# ATG2B, Autophagy-related protein 2 homolog B, Homo sapiens (entries 1 to 166 of 333)

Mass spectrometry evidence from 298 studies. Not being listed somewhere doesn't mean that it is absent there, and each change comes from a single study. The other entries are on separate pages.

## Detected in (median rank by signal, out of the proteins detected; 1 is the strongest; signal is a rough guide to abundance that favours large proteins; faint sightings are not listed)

prefrontal cortex — no. 1000 of 8500 (1 study)
cultured cancer cells — no. 1500 of 8300 (1 study)
NCI-H929 cells — no. 1600 of 8500 (1 study)
gingival fibroblasts (Homo sapiens with Human alphaherpesvirus 1) — no. 1500 of 5200 (1 study)
white matter — no. 1700 of 6900 (1 study)
Hs 578T cells — no. 1600 of 5500 (1 study)
JJN-3 cells — no. 2000 of 8400 (1 study)
Flp-In 293 cells — no. 1900 of 7700 (1 study)
peripheral blood AML blasts — no. 1700 of 5500 (1 study)
cerebral cortex — no. 1800 of 5500 (2 studies, 860 to 2700)
D283 Med cells — no. 2400 of 9600 (1 study)
TEX cells — no. 2200 of 6800 (1 study)
HEK293T cells (Homo sapiens with Severe acute respiratory syndrome coronavirus 2) — no. 2000 of 5200 (1 study)
RC-K8 cells — no. 2500 of 7800 (1 study)
kidney tubular epithelial cells — no. 2700 of 9200 (1 study)
iPSC-derived retinal pigment epithelium — no. 2500 of 7600 (1 study)
aortic smooth muscle cells — no. 2100 of 5300 (1 study)
skin — no. 2100 of 5200 (1 study)
CA1 region of hippocampus — no. 2200 of 5300 (1 study)
BT-549 cells — no. 2500 of 7000 (3 studies, 2200 to 3800)
iPSC-derived neural cells — no. 2800 of 8300 (1 study)
fibroblasts (Homo sapiens with human cytomegalovirus) — no. 2600 of 6600 (1 study)
OCI-Ly1 cells — no. 2800 of 7900 (1 study)
fibroblasts (Homo sapiens with Murine respirovirus) — no. 2800 of 7300 (1 study)
LM2 cells — no. 2800 of 7400 (1 study)
fibroblasts — no. 2800 of 7300 (1 study)
NCI-H1568 cells — no. 2800 of 7200 (1 study)
KBM-7 cells — no. 2900 of 7500 (1 study)
NB1 cells — no. 3100 of 8300 (2 studies, 1600 to 4600)
hippocampus — no. 2400 of 5000 (2 studies, 1700 to 3100)
sperm — no. 2800 of 6800 (2 studies, 1300 to 4400)
GSC456 glioblastoma stem cells — no. 2900 of 7000 (1 study)
SCC13 cells — no. 2300 of 4400 (1 study)
temporal cortex — no. 2400 of 4800 (2 studies, 2200 to 2600)
RPE-1 cells — no. 2400 of 4600 (1 study)
entorhinal cortex — no. 2400 of 4800 (1 study)
HFFF2 cells (Homo sapiens with Human betaherpesvirus 5) — no. 2900 of 6800 (1 study)
THP-1 macrophages — no. 2500 of 5100 (2 studies, 1600 to 3400)
heart left ventricle — no. 2600 of 5300 (2 studies, 830 to 4400)
HFFF-TERT fibroblasts — no. 3000 of 6900 (2 studies)
HFFF-TERT fibroblasts (Homo sapiens with Vaccinia virus) — no. 3000 of 6900 (2 studies, 3000 to 3100)
NCI-H660 cells — no. 3600 of 9500 (1 study)
Ramos cells — no. 3000 of 6700 (2 studies, 2900 to 3100)
NALM-6 cells — no. 3300 of 8100 (1 study)
mammary xenograft tumor (Homo sapiens with Mus musculus) — no. 3400 of 8100 (1 study)
perirhinal cortex — no. 2600 of 4900 (1 study)
induced neurons — no. 3300 of 7600 (3 studies, 2800 to 3600)
iPSC-derived neurons — no. 3400 of 8100 (3 studies, 2800 to 5500)
HaCaT cells (Homo sapiens with Human alphaherpesvirus 1) — no. 2900 of 5800 (1 study)
endothelial colony forming cells — no. 3500 of 8300 (1 study)
naive T cells — no. 2800 of 5400 (1 study)
HFFF-TERT fibroblasts (Homo sapiens with human cytomegalovirus) — no. 2900 of 5800 (1 study)
Ewing sarcoma cells — no. 3300 of 7300 (1 study)
A549-hACE2 cells — no. 3200 of 6700 (1 study)
mesangial cells — no. 3200 of 6800 (1 study)
MDA-MB-231 cells — no. 3400 of 7300 (8 studies, middle half 2000 to 5300)
A549-hACE2 cells (Homo sapiens with Severe acute respiratory syndrome coronavirus 2) — no. 3200 of 6700 (1 study)
iPSC-derived cortical neurons — no. 2700 of 4600 (1 study)
SUM159PT cells — no. 3400 of 7200 (1 study)
Purkinje cells — no. 2300 of 3400 (1 study)
cultured breast cell line — no. 3400 of 6900 (1 study)
HEK293T cells — no. 3400 of 7100 (20 studies, middle half 2900 to 4400)
osteoblasts — no. 3400 of 7100 (1 study)
SW1990 cells — no. 3400 of 7000 (1 study)
THP-1 macrophages (Homo sapiens with Vaccinia virus) — no. 3500 of 7200 (1 study)
T47D cells — no. 3100 of 5800 (2 studies, 2300 to 3900)
HAP1 cells — no. 3500 of 7400 (6 studies, 2500 to 4800)
substantia nigra — no. 2900 of 5000 (2 studies, 2800 to 3100)
HFFF2 cells — no. 3400 of 6700 (1 study)
bone marrow mesenchymal stem cells — no. 3500 of 7100 (1 study)
HFFF-TERT fibroblasts (Homo sapiens with Human betaherpesvirus 5) — no. 3500 of 7000 (2 studies, 3200 to 3800)
lymphoma cell lines — no. 4000 of 9100 (1 study)
OPM-2 cells — no. 3800 of 8100 (1 study)
HEK293 cells — no. 3600 of 7200 (21 studies, middle half 3400 to 4700)
Flp-In T-REx 293 cells — no. 3900 of 8300 (1 study)
midbrain organoids — no. 2800 of 4400 (2 studies, 1400 to 4200)
embryoid bodies — no. 4200 of 9500 (1 study)
embryonic stem cells — no. 4100 of 9300 (2 studies, 3700 to 4600)
melanoma cells — no. 3700 of 7400 (1 study)
skin fibroblasts — no. 3200 of 5700 (3 studies, 2700 to 3700)
T2 cells — no. 3000 of 4700 (1 study)
peripheral blood leukemia cells — no. 3300 of 5500 (1 study)
bone marrow plasma cells — no. 3400 of 5900 (1 study)
renal proximal tubular epithelial cells — no. 3800 of 7500 (1 study)
VCaP cells — no. 3700 of 7100 (1 study)
KURAMOCHI cells — no. 3200 of 5100 (1 study)
MFM223 and MDA-MB-231 cells — no. 3700 of 6900 (1 study)
K562 cells — no. 3800 of 7300 (5 studies, 3200 to 5100)
TIG-3 cells — no. 3600 of 6700 (1 study)
hTERT RPE-1 cells — no. 3900 of 7800 (2 studies, 2900 to 5000)
U-87 MG cells — no. 3900 of 7900 (2 studies, 3500 to 4400)
foreskin fibroblasts — no. 3800 of 7200 (1 study)
cerebral organoids — no. 3800 of 7300 (2 studies, 3700 to 4000)
SCaBER cells — no. 3300 of 5400 (1 study)
placenta barrier model — no. 3800 of 7000 (1 study)
LP-1 cells — no. 4100 of 8100 (1 study)
SH-SY5Y cells — no. 4200 of 8600 (8 studies, middle half 3100 to 4800)
renal proximal tubular epithelial cells (Homo sapiens with BK polyomavirus) — no. 3900 of 7500 (1 study)
PC-3 cells — no. 4000 of 7600 (3 studies, 3600 to 4200)
U937 cells — no. 3900 of 7300 (1 study)
LS180 cells — no. 4800 of 11000 (1 study)
brain organoids (Homo sapiens with Oropouche virus) — no. 3300 of 5200 (1 study)
osteosarcoma cells — no. 3900 of 7100 (1 study)
medulloblastoma — no. 4200 of 8200 (1 study)
1BR3-hTERT cells — no. 4000 of 7400 (1 study)
medulloblastoma tumor — no. 4200 of 8300 (1 study)
blastocyst — no. 3600 of 5800 (1 study)
DAOY cells — no. 3900 of 7000 (1 study)
MM.1S cells — no. 3900 of 6800 (2 studies, 3600 to 4200)
HaCaT cells — no. 4300 of 8400 (3 studies, 2800 to 5900)
hippocampal graft (Homo sapiens with Mus musculus) — no. 4100 of 7600 (1 study)
COR-L24 cells — no. 4400 of 8500 (1 study)
LNCaP cells — no. 4500 of 8800 (1 study)
Jurkat cells — no. 4200 of 7700 (3 studies, 2400 to 5100)
MCF7 cells — no. 4100 of 7300 (10 studies, middle half 3900 to 4200)
SW620 cells — no. 4100 of 7200 (2 studies, 3400 to 4800)
BT-20 cells — no. 4300 of 8100 (1 study)
SK-N-BE(2) cells (Homo sapiens with Human alphaherpesvirus 3) — no. 3600 of 5600 (1 study)
LX-2 cells — no. 4100 of 7300 (2 studies, 3400 to 4900)
peripheral blood mononuclear cells — no. 3800 of 6300 (1 study)
iPSC-derived neuronal cells — no. 4200 of 7600 (1 study)
SK-N-BE(2) cells — no. 3600 of 5600 (1 study)
T cells — no. 3600 of 5400 (1 study)
dermal microvascular endothelial cells — no. 3900 of 6500 (1 study)
mesenchymal stem cells — no. 4100 of 6900 (2 studies, 3100 to 5000)
hepatocytes — no. 3600 of 5200 (1 study)
lung — no. 4900 of 9800 (2 studies, 4500 to 5300)
MCF10A cells — no. 4500 of 8400 (2 studies, 3700 to 5300)
cervical squamous cell carcinoma cells — no. 3900 of 6300 (1 study)
SNU-C5 cells (Homo sapiens with Escherichia coli) — no. 4700 of 9100 (1 study)
dermal fibroblasts — no. 4300 of 7500 (2 studies, 4100 to 4500)
HT-1080 cells — no. 4600 of 8500 (2 studies, 4100 to 5000)
induced pluripotent stem cells — no. 4500 of 8000 (4 studies, 4000 to 6600)
1321N1 cells — no. 5300 of 11000 (1 study)
cortical organoids — no. 4000 of 6100 (1 study)
vertebra bone marrow — no. 3800 of 5400 (1 study)
PSN1 cells — no. 4800 of 8900 (1 study)
SNU-C5 cells — no. 4600 of 8000 (1 study)
urothelial cells — no. 4500 of 7500 (1 study)
trophectoderm-like cells — no. 4800 of 8600 (1 study)
urothelial cells (Homo sapiens with BK polyomavirus) — no. 4500 of 7500 (1 study)
MDA-MB-468 cells — no. 5400 of 11000 (1 study)
cultured adipocytes — no. 4000 of 6000 (1 study)
BT-474 cells — no. 3900 of 5600 (3 studies, 2100 to 5000)
T-ALL cells — no. 4500 of 7500 (1 study)
pancreatic neuroendocrine neoplasm — no. 4400 of 7000 (1 study)
liver — no. 4300 of 6900 (2 studies, 3900 to 4800)
lentoid bodies — no. 4900 of 8700 (1 study)
MCF7 and T47D cells — no. 4500 of 7400 (1 study)
GAMG cells — no. 4400 of 7000 (2 studies, 4300 to 4500)
retinal pigment epithelium — no. 4500 of 7100 (1 study)
A549 cells (Homo sapiens with Influenza A virus) — no. 5100 of 8800 (2 studies, 4000 to 6100)
A673 cells — no. 4300 of 6300 (1 study)
brain — no. 4300 of 6300 (1 study)
HEK293 Flp-In cells — no. 5000 of 8400 (1 study)
giant cell tumor of bone cells — no. 4600 of 7000 (1 study)
MelJuSo cells — no. 4500 of 6700 (1 study)
WM239A cells — no. 4600 of 7100 (1 study)
293T cells — no. 4800 of 7600 (1 study)
exocrine pancreas — no. 4500 of 6700 (1 study)
293T cells (Homo sapiens with Severe acute respiratory syndrome coronavirus 2) — no. 4800 of 7600 (1 study)
Huh7 cells — no. 5300 of 9200 (2 studies, 5100 to 5500)
SK-MEL-28 cells — no. 5800 of 11000 (1 study)
iPSC-derived astrocytes (Homo sapiens with JC polyomavirus) — no. 4900 of 7600 (1 study)
A549 cells — no. 5000 of 7800 (8 studies, middle half 4200 to 5200)
SNU-423 cells — no. 4600 of 6600 (1 study)